# map, Methionine aminopeptidase, Pseudomonas aeruginosa

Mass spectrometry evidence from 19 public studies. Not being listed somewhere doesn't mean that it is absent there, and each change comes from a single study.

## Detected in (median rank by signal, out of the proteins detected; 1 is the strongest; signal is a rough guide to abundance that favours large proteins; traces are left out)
  cultured cells; rank 460 of 2800 (15 studies, middle half 380 to 500)
  pellicle biofilm; rank 410 of 1800 (1 study)
  cultured cells (Pseudomonas aeruginosa with Pseudomonas phage phiKZ); rank 570 of 3000 (2 studies, 400 to 730)
  intracellular in epithelial cells (Pseudomonas aeruginosa with Homo sapiens); rank 850 of 4200 (1 study)
  cultured cells (Pseudomonas aeruginosa with Pseudomonas phage WCHPA-P1); rank 940 of 3400 (1 study)

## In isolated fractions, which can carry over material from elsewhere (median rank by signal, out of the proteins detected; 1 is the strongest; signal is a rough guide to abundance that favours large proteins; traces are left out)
  cultured cells, cell surface; rank 130 of 930 (1 study)
  cultured cells, soluble fraction; rank 370 of 2200 (1 study)

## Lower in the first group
  carbenicillin (4 h) vs untreated 4 h control, in Pseudomonas aeruginosa clinical isolate LESB58 grown in cation-adjusted Mueller-Hinton broth: 1.8× (n=4)
  oxaborole-resistant mutant 5 vs wild type, in Pseudomonas aeruginosa cultured in LB medium to early stationary phase: 1.6× (n=4)
  oxaborole-resistant mutant 7 vs wild type, in Pseudomonas aeruginosa cultured in LB medium to early stationary phase: 1.6× (n=4)
  oxaborole-resistant mutant 10 vs wild type, in Pseudomonas aeruginosa cultured in LB medium to early stationary phase: 1.6× (n=4)
  oxaborole-resistant mutant 11 vs wild type, in Pseudomonas aeruginosa cultured in LB medium to early stationary phase: 1.8× (n=4)